# glcE (Glycolate oxidase subunit GlcE) in Escherichia coli

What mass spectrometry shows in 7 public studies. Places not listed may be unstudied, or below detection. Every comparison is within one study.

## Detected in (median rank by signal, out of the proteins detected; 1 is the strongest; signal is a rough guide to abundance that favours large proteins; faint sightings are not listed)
- biofilm; no. 1600 of 2400 (1 study)

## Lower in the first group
- Escherichia coli W3110 Δrha cells carrying a rhamnose-inducible expression vector, grown in LB; periplasmic hGH production (DsbA signal peptide) vs empty vector: 1.9× (n=3)
- Escherichia coli W3110 Δrha cells carrying a rhamnose-inducible expression vector, grown in LB; periplasmic hGH production (Hbp signal peptide) vs empty vector: 2.3× (n=3)
- Escherichia coli K-12 cells growing in LB; 90 min outgrowth vs stationary phase (0 min): quantified only in 0 min (n=2)
- Escherichia coli ATCC 25922 grown to early stationary phase in Mueller-Hinton broth; nitroxoline-resistant mutant M1 vs wild type: 5.1× (n=4)
- Escherichia coli ATCC 25922 grown to early stationary phase in Mueller-Hinton broth; nitroxoline-resistant mutant M7 vs wild type: 3.8× (n=4)
- Escherichia coli ATCC 25922 grown to early stationary phase in Mueller-Hinton broth; nitroxoline-resistant mutant M10 vs wild type: quantified only in wild type (n=4)
- Escherichia coli ATCC 25922 cells grown in LB to early stationary phase; corramycin (0.125x MIC) vs DMSO: quantified only in DMSO control (n=4)
- Escherichia coli BW25113 cells grown in Mueller Hinton broth, exponential phase; tolC ybjP double deletion vs wild type, exponential phase: 1.8× (n=3)
- engineered E. coli strain MX203 cultures; 0.05 mM IPTG vs no IPTG, phaB plasmid: 14× (n=3)
- engineered E. coli strain MX203 cultures; 0.5 mM IPTG vs no IPTG, phaB plasmid: quantified only in phaB uninduced (n=3)